Glyoxalase domain containing 4 (GLOD4), Equus caballus

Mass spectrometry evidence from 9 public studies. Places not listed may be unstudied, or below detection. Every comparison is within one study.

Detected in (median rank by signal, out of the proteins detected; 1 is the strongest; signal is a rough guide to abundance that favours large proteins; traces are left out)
- yolk sac fluid  #120 of 660 (1 study)
- left ventricle  #350 of 3600 (2 studies, 290 to 420)
- articular cartilage  #320 of 3000 (1 study)
- right atrium  #370 of 3900 (2 studies, 280 to 470)
- right ventricle  #440 of 4600 (1 study)
- left atrium  #440 of 3100 (3 studies, 300 to 480)
- superficial digital flexor tendon  #540 of 4600 (1 study)
- myofibroblasts  #460 of 3200 (1 study)
- common digital extensor tendon  #580 of 3800 (1 study)
- deep digital flexor tendon  #600 of 3900 (1 study)
- dental pulp  #290 of 880 (1 study)
- endometrium  #640 of 2000 (1 study)